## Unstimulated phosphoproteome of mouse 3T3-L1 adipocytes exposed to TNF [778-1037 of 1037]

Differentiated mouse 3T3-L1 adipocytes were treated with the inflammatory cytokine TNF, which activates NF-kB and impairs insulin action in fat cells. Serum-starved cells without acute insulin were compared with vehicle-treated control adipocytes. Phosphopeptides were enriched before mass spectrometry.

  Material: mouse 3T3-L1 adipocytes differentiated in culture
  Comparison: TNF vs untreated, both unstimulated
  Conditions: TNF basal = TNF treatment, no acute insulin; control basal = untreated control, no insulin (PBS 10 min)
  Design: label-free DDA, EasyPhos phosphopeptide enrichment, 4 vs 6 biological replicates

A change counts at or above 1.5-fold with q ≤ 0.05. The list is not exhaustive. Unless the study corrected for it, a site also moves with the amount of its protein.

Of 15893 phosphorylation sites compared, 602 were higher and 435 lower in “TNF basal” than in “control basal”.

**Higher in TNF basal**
  Chmp4b S184, Charged multivesicular body protein 4b [Q9D8B3]: 2.1×
  Ube2v1 S146, Ubiquitin-conjugating enzyme E2 variant 1 [Q9CZY3]: 2.1×
  Hirip3 S231, HIRA-interacting protein 3 [Q8BLH7]: 2.1×
  Ifngr1 T302, Interferon gamma receptor 1 [P15261]: 2.1×
  Cep162 S160 and/or S163, Centrosomal protein of 162 kDa [Q6ZQ06]: 2.1×
  Zfpm2 S581, Zinc finger protein ZFPM2 [Q8CCH7]: 2.1×
  Apbb1ip S537, Amyloid beta A4 precursor protein-binding family B member 1-interacting protein [Q8R5A3]: 2.1×
  Pml S404, Protein PML [Q60953]: 2.1×
  Arhgef17 S79, Rho guanine nucleotide exchange factor 17 [Q80U35]: 2.1×
  Apbb1ip S507, Amyloid beta A4 precursor protein-binding family B member 1-interacting protein [Q8R5A3]: 2.1×
  Mcm2 S41, DNA replication licensing factor MCM2 [P97310]: 2.1×
  Nudc T108, Nuclear migration protein nudC [O35685]: 2.1×
  Sh3kbp1 S631, SH3 domain-containing kinase-binding protein 1 [Q8R550]: 2.1×
  Clip2 S353, CAP-Gly domain-containing linker protein 2 [Q9Z0H8]: 2.1×
  Svil S50, Supervillin [Q8K4L3]: 2×
  Fam110c S311, Protein FAM110C [Q8VE94]: 2×
  Ppfibp1 S957, Liprin-beta-1 [Q8C8U0]: 2×
  Cald1 S176, Caldesmon 1 [E9QA15]: 2×
  Lima1 S360, LIM domain and actin-binding protein 1 [Q9ERG0]: 2×
  Bin1 S324, Myc box-dependent-interacting protein 1 [O08539]: 2×
  Tpm1 S174, Tropomyosin alpha-1 chain [P58771]: 2×
  Epb41l3 S804, Band 4.1-like protein 3 [Q9WV92]: 2×
  Foxo3 S285, Forkhead box protein O3 [Q9WVH4]: 2×
  Eif4b S504, Eukaryotic translation initiation factor 4B [Q8BGD9]: 2×
  Jcad S756, Junctional cadherin 5-associated protein [Q5DTX6]: 2×
  Cald1 S141, Caldesmon 1 [E9QA15]: 2×
  Plekhg3 S1291, Pleckstrin homology domain-containing family G member 3 [Q4VAC9]: 2×
  Rtn4 S109, Reticulon-4 [Q99P72]: 2×
  Ankrd17 S2063, Ankyrin repeat domain-containing protein 17 [Q99NH0]: 2×
  Arhgap31 S272, Rho GTPase-activating protein 31 [A6X8Z5]: 2×
  Jpt1 S131, Jupiter microtubule associated homolog 1 [P97825]: 2×
  Mxra7 S118, Matrix-remodeling-associated protein 7 [Q9CZH7]: 2×
  Eva1b T149, Protein eva-1 homolog B [Q8K2Y3]: 2×
  Ubxn1 S270, UBX domain-containing protein 1 [Q922Y1]: 2×
  Mcm2 S27, DNA replication licensing factor MCM2 [P97310]: 2×
  Rhbdf2 S60, Inactive rhomboid protein 2 [Q80WQ6]: 2×
  Etv6 S185 and/or S194, Transcription factor ETV6 [P97360]: 2×
  Ncl S403, Nucleolin [P09405]: 2×
  Arhgap31 S343, Rho GTPase-activating protein 31 [A6X8Z5]: 2×
  Slbp S7, Histone RNA hairpin-binding protein [P97440]: 2×
  Apbb1ip S532, Amyloid beta A4 precursor protein-binding family B member 1-interacting protein [Q8R5A3]: 2×
  Map4 S475, Microtubule-associated protein 4 [P27546]: 2×
  Synrg S1067, Synergin gamma [Q5SV85]: 2×
  Hnrnpab S247, Heterogeneous nuclear ribonucleoprotein A/B [Q99020]: 2×
  Pxn S340, Paxillin [Q8VI36]: 1.9×
  Ssbp2 S321, Single-stranded DNA-binding protein 2 [Q9CYZ8]: 1.9×
  Cdh11 S788, Cadherin-11 [P55288]: 1.9×
  Anln S637, Anillin [Q8K298]: 1.9×
  Serbp1 S152, SERPINE1 mRNA-binding protein 1 [Q9CY58]: 1.9×
  Snap23 S112, Synaptosomal-associated protein 23 [O09044]: 1.9×
  Tnks1bp1 S796, 182 kDa tankyrase-1-binding protein [P58871]: 1.9×
  Map4 S785, Microtubule-associated protein 4 [P27546]: 1.9×
  Lig1 T77, DNA ligase 1 [P37913]: 1.9×
  Map4 S345, Microtubule-associated protein 4 [P27546]: 1.9×
  Afap1l2 S484, Actin filament-associated protein 1-like 2 [Q5DTU0]: 1.9×
  Chchd3 S29, MICOS complex subunit Mic19 [Q9CRB9]: 1.9×
  Rhbdf2 S83, Inactive rhomboid protein 2 [Q80WQ6]: 1.9×
  Ptpn12 S673, Tyrosine-protein phosphatase non-receptor type 12 [P35831]: 1.9×
  Erbin S1276, Erbin [Q80TH2]: 1.9×
  Etv6 T31, Transcription factor ETV6 [P97360]: 1.9×
  Ahnak S178, AHNAK nucleoprotein [E9Q616]: 1.9×
  Ice1 S676, Little elongation complex subunit 1 [E9Q286]: 1.9×
  Ahnak2 S455, AHNAK nucleoprotein 2 [Q3URZ6]: 1.9×
  Tfe3 S557, Transcription factor E3 [Q64092]: 1.9×
  Irf9 S393, Interferon regulatory factor 9 [Q61179]: 1.9×
  Npm1 S225, Nucleophosmin [Q61937]: 1.9×
  Tpm1 S87, Tropomyosin alpha-1 chain [P58771]: 1.9×
  Mdc1 S168, Mediator of DNA damage checkpoint protein 1 [Q5PSV9]: 1.9×
  Cnot3 S299, CCR4-NOT transcription complex subunit 3 [Q8K0V4]: 1.9×
  Npm1 S241, Nucleophosmin [Q61937]: 1.9×
  Dek S55, Protein DEK [Q7TNV0]: 1.9×
  Fsaf1 S67, 40S small subunit processome assembly factor 1 [Q8CIL4]: 1.9×
  Cdkn1a S78, Cyclin-dependent kinase inhibitor 1 [P39689]: 1.9×
  Cep135 T637, Centrosomal protein of 135 kDa [Q6P5D4]: 1.9×
  Tjap1 S442, Tight junction-associated protein 1 [Q9DCD5]: 1.9×
  Rai14 S318, Ankycorbin [Q9EP71]: 1.9×
  Synpo S375, Synaptopodin [Q8CC35]: 1.9×
  Cep170 S1515, Centrosomal protein of 170 kDa [Q6A065]: 1.9×
  Tnks1bp1 S429, 182 kDa tankyrase-1-binding protein [P58871]: 1.9×
  Synpo S765, Synaptopodin [Q8CC35]: 1.9×
  Erbin S840, Erbin [Q80TH2]: 1.9×
  Dbnl T299, Drebrin-like protein [Q62418]: 1.9×
  Msrb3 S244, Methionine-R-sulfoxide reductase B3, mitochondrial [Q8BU85]: 1.9×
  Sqstm1 S28, Sequestosome-1 [Q64337]: 1.9×
  Vim S56, Vimentin [P20152]: 1.9×
  Ywhaz S210, 14-3-3 protein zeta/delta [P63101]: 1.9×
  Lima1 S488, LIM domain and actin-binding protein 1 [Q9ERG0]: 1.9×
  Ncoa3 S720, Nuclear receptor coactivator 3 [O09000]: 1.9×
  Phldb2 T546, Pleckstrin homology-like domain family B member 2 [Q8K1N2]: 1.8×
  Lrrfip2 S18, Leucine-rich repeat flightless-interacting protein 2 [Q91WK0]: 1.8×
  Etv6 S22, Transcription factor ETV6 [P97360]: 1.8×
  Peak1 S1206, Inactive tyrosine-protein kinase PEAK1 [Q69Z38]: 1.8×
  Map1a S1208, Microtubule-associated protein 1A [Q9QYR6]: 1.8×
  Ahnak S4789, AHNAK nucleoprotein [E9Q616]: 1.8×
  Peak1 S1203, Inactive tyrosine-protein kinase PEAK1 [Q69Z38]: 1.8×
  Serbp1 S234, SERPINE1 mRNA-binding protein 1 [Q9CY58]: 1.8×
  Nfkb1 S447, Nuclear factor NF-kappa-B p105 subunit [P25799]: 1.8×
  Pdlim5 S137, PDZ and LIM domain protein 5 [Q8CI51]: 1.8×
  Synpo S488, Synaptopodin [Q8CC35]: 1.8×
  Ptpn12 S748, Tyrosine-protein phosphatase non-receptor type 12 [P35831]: 1.8×
  Rab11fip5 S480, Rab11 family-interacting protein 5 [Q8R361]: 1.8×
  Cobll1 S1028, Cordon-bleu protein-like 1 [Q3UMF0]: 1.8×
  Ybx3 S2, Y-box-binding protein 3 [Q9JKB3]: 1.8×
  Frmd4a S696, FERM domain-containing protein 4A [Q8BIE6]: 1.8×
  Pkd2 S810, Polycystin-2 [O35245]: 1.8×
  Dpysl2 T509, Dihydropyrimidinase-related protein 2 [O08553]: 1.8×
  Irf2bpl S641, Probable E3 ubiquitin-protein ligase IRF2BPL [Q8K3X4]: 1.8×
  Cavin3 S62, Caveolae-associated protein 3 [Q91VJ2]: 1.8×
  Sh3kbp1 S555, SH3 domain-containing kinase-binding protein 1 [Q8R550]: 1.8×
  Cttnbp2nl S522, CTTNBP2 N-terminal-like protein [Q99LJ0]: 1.8×
  Arhgap23 T681, Rho GTPase-activating protein 23 [Q69ZH9]: 1.8×
  Nck1 S85, SH2/SH3 adapter protein Nck1 [Q99M51]: 1.8×
  Adam17 S794, Disintegrin and metalloproteinase domain-containing protein 17 [Q9Z0F8]: 1.8×
  Gorab S80, RAB6-interacting golgin [Q8BRM2]: 1.8×
  Tnks1bp1 S866, 182 kDa tankyrase-1-binding protein [P58871]: 1.8×
  Lima1 S467, LIM domain and actin-binding protein 1 [Q9ERG0]: 1.8×
  Prrc2b S793, Protein PRRC2B [Q7TPM1]: 1.8×
  Dmrta2 S204, Doublesex- and mab-3-related transcription factor A2 [A2A9A2]: 1.8×
  Qki S188, KH domain-containing RNA-binding protein QKI [Q9QYS9]: 1.8×
  Mybbp1a S1303, Myb-binding protein 1A [Q7TPV4]: 1.8×
  Ctnnd1 S230, Catenin delta-1 [P30999]: 1.8×
  Med1 T1217, Mediator of RNA polymerase II transcription subunit 1 [Q925J9]: 1.8×
  Atxn2l S109, Ataxin-2-like protein [Q7TQH0]: 1.8×
  Nudc S139, Nuclear migration protein nudC [O35685]: 1.8×
  Vapa S214, Vesicle-associated membrane protein-associated protein A [Q9WV55]: 1.8×
  Med1 S1209, Mediator of RNA polymerase II transcription subunit 1 [Q925J9]: 1.8×
  Cdyl S211, Chromodomain Y-like protein [Q9WTK2]: 1.8×
  Gorasp2 S411, Golgi reassembly-stacking protein 2 [Q99JX3]: 1.8×
  Rab11fip5 S307, Rab11 family-interacting protein 5 [Q8R361]: 1.7×
  Tjp2 S395, Tight junction protein 2 [Q9Z0U1]: 1.7×
  Nudc T99, Nuclear migration protein nudC [O35685]: 1.7×
  Antxr1 S360, Anthrax toxin receptor 1 [Q9CZ52]: 1.7×
  Trim28 S784, Transcription intermediary factor 1-beta [Q62318]: 1.7×
  Map1a S1606, Microtubule-associated protein 1A [Q9QYR6]: 1.7×
  Tnks1bp1 S300, 182 kDa tankyrase-1-binding protein [P58871]: 1.7×
  Camkk2 S495, Calcium/calmodulin-dependent protein kinase kinase 2 [Q8C078]: 1.7×
  Tubb5 S172, Tubulin beta-5 chain [P99024]: 1.7×
  Ahctf1 S1541, Protein ELYS [Q8CJF7]: 1.7×
  Arhgef17 S486, Rho guanine nucleotide exchange factor 17 [Q80U35]: 1.7×
  Pml S17, Protein PML [Q60953]: 1.7×
  Haus6 S386, HAUS augmin-like complex, subunit 6 [Q6NV99]: 1.7×
  Parva S4 and/or S8, Alpha-parvin [Q9EPC1]: 1.7×
  Map4 S517, Microtubule-associated protein 4 [P27546]: 1.7×
  Cdc42ep1 S207, Cdc42 effector protein 1 [Q91W92]: 1.7×
  Arhgap23 S361, Rho GTPase-activating protein 23 [Q69ZH9]: 1.7×
  Asap3 S786, Arf-GAP with SH3 domain, ANK repeat and PH domain-containing protein 3 [Q5U464]: 1.7×
  Klc1 S520 and/or S523, Kinesin light chain 1 [O88447]: 1.7×
  Fsaf1 S7, 40S small subunit processome assembly factor 1 [Q8CIL4]: 1.7×
  Ftsj3 S576, pre-rRNA 2'-O-ribose RNA methyltransferase FTSJ3 [Q9DBE9]: 1.7×
  Optn S556, Optineurin [Q8K3K8]: 1.7×
  Tom1 S376, Target of Myb1 membrane trafficking protein [O88746]: 1.7×
  Ssbp2 T333, Single-stranded DNA-binding protein 2 [Q9CYZ8]: 1.7×
  Bin1 S298, Myc box-dependent-interacting protein 1 [O08539]: 1.7×
  Eif4b S445, Eukaryotic translation initiation factor 4B [Q8BGD9]: 1.7×
  Sh3bp1 S262, SH3 domain-binding protein 1 [P55194]: 1.7×
  Golim4 S540, Golgi integral membrane protein 4 [Q8BXA1]: 1.7×
  Slx9 S38, Ribosome biogenesis protein SLX9 homolog [P58468]: 1.7×
  Zc2hc1a T243, Zinc finger C2HC domain-containing protein 1A [Q8BJH1]: 1.7×
  Pxn S130, Paxillin [Q8VI36]: 1.7×
  Ncl S616, Nucleolin [P09405]: 1.7×
  Aff1 S197, AF4/FMR2 family member 1 [O88573]: 1.7×
  Stx4 S117, Syntaxin-4 [P70452]: 1.7×
  Larp4 S579, La-related protein 4 [Q8BWW4]: 1.7×
  Arid5b S1032, AT-rich interactive domain-containing protein 5B [Q8BM75]: 1.7×
  Daxx T523, Death domain-associated protein 6 [O35613]: 1.7×
  Ctnnd1 T916, Catenin delta-1 [P30999]: 1.7×
  Eva1b T86, Protein eva-1 homolog B [Q8K2Y3]: 1.7×
  Cgnl1 S284, Cingulin-like protein 1 [Q6AW69]: 1.7×
  Pxn S126, Paxillin [Q8VI36]: 1.6×
  Ptpn12 S734, Tyrosine-protein phosphatase non-receptor type 12 [P35831]: 1.6×
  Naf1 S308, H/ACA ribonucleoprotein complex non-core subunit NAF1 [Q3UMQ8]: 1.6×
  Tmpo S67, Lamina-associated polypeptide 2, isoforms alpha/zeta [Q61033]: 1.6×
  Vim S412, Vimentin [P20152]: 1.6×
  Tmpo S66, Lamina-associated polypeptide 2, isoforms alpha/zeta [Q61033]: 1.6×
  Tanc1 S1665, Protein TANC1 [Q0VGY8]: 1.6×
  Ofd1 S664, Centriole and centriolar satellite protein OFD1 [Q80Z25]: 1.6×
  Septin9 T143, Septin-9 [Q80UG5]: 1.6×
  Ctnnd1 S268, Catenin delta-1 [P30999]: 1.6×
  Phldb2 S203, Pleckstrin homology-like domain family B member 2 [Q8K1N2]: 1.6×
  Gprin3 S568 and/or S572, G protein-regulated inducer of neurite outgrowth 3 [Q8BWS5]: 1.6×
  Tgoln1 S230, Trans-Golgi network integral membrane protein 1 [Q62313]: 1.6×
  Cd2ap S458, CD2-associated protein [Q9JLQ0]: 1.6×
  Ncam1 S1005, Neural cell adhesion molecule 1 [P13595]: 1.6×
  Smoc1 S310, SPARC-related modular calcium-binding protein 1 [Q8BLY1]: 1.6×
  Svil S761, Supervillin [Q8K4L3]: 1.6×
  Cobll1 S551, Cordon-bleu protein-like 1 [Q3UMF0]: 1.6×
  Tjp2 S1136, Tight junction protein 2 [Q9Z0U1]: 1.6×
  Psma5 S56, Proteasome subunit alpha type-5 [Q9Z2U1]: 1.6×
  Spats2 S123, Spermatogenesis-associated serine-rich protein 2 [Q8K1N4]: 1.6×
  Stip1 S481, Stress-induced-phosphoprotein 1 [Q60864]: 1.6×
  Aarsd1 S88, Alanyl-tRNA editing protein Aarsd1 [Q3THG9]: 1.6×
  Lzts2 S572, Leucine zipper putative tumor suppressor 2 [Q91YU6]: 1.6×
  Hnrnpa1 S4, Heterogeneous nuclear ribonucleoprotein A1 [P49312]: 1.6×
  Tomm34 S186, Mitochondrial import receptor subunit TOM34 [Q9CYG7]: 1.6×
  Tuba1b/Tuba1c S158, Tubulin alpha-1B chain [P05213]: 1.6×
  Rwdd4 S28, RWD domain-containing protein 4 [Q9CPR1]: 1.6×
  Ahdc1 S892, Transcription factor Gibbin [Q6PAL7]: 1.6×
  Arhgef17 S414, Rho guanine nucleotide exchange factor 17 [Q80U35]: 1.6×
  Tiam1 S231, Rho guanine nucleotide exchange factor TIAM1 [Q60610]: 1.5×
  Ell2 S501, RNA polymerase II elongation factor ELL2 [Q3UKU1]: 1.5×
  Peak1 S282, Inactive tyrosine-protein kinase PEAK1 [Q69Z38]: 1.5×
  Rhbdf1 S61, Inactive rhomboid protein 1 [Q6PIX5]: 1.5×
  Hmga1 S44, High mobility group protein HMG-I/HMG-Y [P17095]: 1.5×
  Dld T435, Dihydrolipoyl dehydrogenase, mitochondrial [O08749]: 1.5×
  Nab2 S171, NGFI-A-binding protein 2 [Q61127]: 1.5×
  Srsf6 S303, Serine/arginine-rich splicing factor 6 [Q3TWW8]: 1.5×
  Ncoa3 S544, Nuclear receptor coactivator 3 [O09000]: 1.5×
  Crybg1 S881, Crystallin beta-gamma domain containing 1 [A0A0G2JG52]: 1.5×
  Rybp S99, RING1 and YY1-binding protein [Q8CCI5]: 1.5×
  Phldb2 S411, Pleckstrin homology-like domain family B member 2 [Q8K1N2]: 1.5×
  Tjp2 S968, Tight junction protein 2 [Q9Z0U1]: 1.5×
  Atxn2l S597, Ataxin-2-like protein [Q7TQH0]: 1.5×
  Csrp1 S192, Cysteine and glycine-rich protein 1 [P97315]: 1.5×

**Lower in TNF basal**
  Cdc42bpa S1708, Serine/threonine-protein kinase MRCK alpha [Q3UU96]: 1.7×
  Ppip5k1 S1147, Inositol hexakisphosphate and diphosphoinositol-pentakisphosphate kinase 1 [A2ARP1]: 1.7×
  Taldo1 S205, Transaldolase [Q93092]: 1.7×
  Zfhx3 T1598, Zinc finger homeobox protein 3 [Q61329]: 1.7×
  Trarg1 S74, Trafficking regulator of GLUT4 1 [Q8C838]: 1.7×
  Prp4k S431, Serine/threonine-protein kinase PRP4 homolog [Q61136]: 1.7×
  Tbc1d10b S673, TBC1 domain family member 10B [Q8BHL3]: 1.7×
  Dennd4c S1096, DENN domain-containing protein 4C [A6H8H2]: 1.7×
  Med13 S893, Mediator of RNA polymerase II transcription subunit 13 [Q5SWW4]: 1.7×
  Bltp3a S929, Bridge-like lipid transfer protein family member 3A [B2KF50]: 1.7×
  Epb41l1 S461 and/or S466, Band 4.1-like protein 1 [Q9Z2H5]: 1.7×
  Hectd1 S1492, E3 ubiquitin-protein ligase HECTD1 [Q69ZR2]: 1.7×
  Map2k2 S295, Dual specificity mitogen-activated protein kinase kinase 2 [Q63932]: 1.7×
  Iqsec1 S179, IQ motif and SEC7 domain-containing protein 1 [Q8R0S2]: 1.7×
  Myo9a S1736, Unconventional myosin-IXa [Q8C170]: 1.7×
  Rb1cc1 S261, RB1-inducible coiled-coil protein 1 [Q9ESK9]: 1.7×
  Rbm15 T668 and/or S670 and/or S674, RNA-binding protein 15 [Q0VBL3]: 1.7×
  Tns1 S792, Tensin-1 [E9Q0S6]: 1.7×
  Rc3h1 S535, Roquin-1 [Q4VGL6]: 1.7×
  Rc3h1 S531, Roquin-1 [Q4VGL6]: 1.7×
  Cct8 S537, T-complex protein 1 subunit theta [P42932]: 1.7×
  Mef2a S233, Myocyte-specific enhancer factor 2A [Q60929]: 1.7×
  Dock4 S1759, Dedicator of cytokinesis protein 4 [P59764]: 1.6×
  Prp4k S278, Serine/threonine-protein kinase PRP4 homolog [Q61136]: 1.6×
  Cdc42bpa S1706, Serine/threonine-protein kinase MRCK alpha [Q3UU96]: 1.6×
  Mettl16 T459, RNA N(6)-adenosine-methyltransferase METTL16 [Q9CQG2]: 1.6×
  Larp1 T765, La-related protein 1 [Q6ZQ58]: 1.6×
  Tns1 S1423, Tensin-1 [E9Q0S6]: 1.6×
  Lpin1 S285, Phosphatidate phosphatase LPIN1 [Q91ZP3]: 1.6×
  Fkbp15 S1091 and/or T1093, FK506-binding protein 15 [Q6P9Q6]: 1.6×
  Eif4ebp1 T45, Eukaryotic translation initiation factor 4E-binding protein 1 [Q60876]: 1.6×
  Trmt1 S35, tRNA (guanine(26)-N(2))-dimethyltransferase [Q3TX08]: 1.6×
  Gapdh S208, Glyceraldehyde-3-phosphate dehydrogenase [P16858]: 1.6×
  Pus10 S82, tRNA pseudouridine synthase Pus10 [Q9D3U0]: 1.6×
  Zbtb16 S256, Zinc finger and BTB domain containing 16 [Q3UQ17]: 1.6×
  Eif2b4 S21, Translation initiation factor eIF2B subunit delta [Q61749]: 1.6×
  Enox1 S403, Ecto-NOX disulfide-thiol exchanger 1 [Q8BHR2]: 1.6×
  Pwwp3b S128, PWWP domain-containing DNA repair factor 3B [Q4VA55]: 1.6×
  Epb41l1 S782, Band 4.1-like protein 1 [Q9Z2H5]: 1.6×
  Rsbn1 S199, Lysine-specific demethylase 9 [Q80T69]: 1.6×
  Tnk2 S800, Activated CDC42 kinase 1 [O54967]: 1.5×
  Itsn1 S988, Intersectin-1 [Q9Z0R4]: 1.5×
  Mia3 S820, Transport and Golgi organization protein 1 homolog [Q8BI84]: 1.5×
  Alad S215, Delta-aminolevulinic acid dehydratase [P10518]: 1.5×
  Purg S342, Purine-rich element-binding protein gamma [Q8R4E6]: 1.5×
  Itsn1 S895, Intersectin-1 [Q9Z0R4]: 1.5×
  Tns1 S1363, Tensin-1 [E9Q0S6]: 1.5×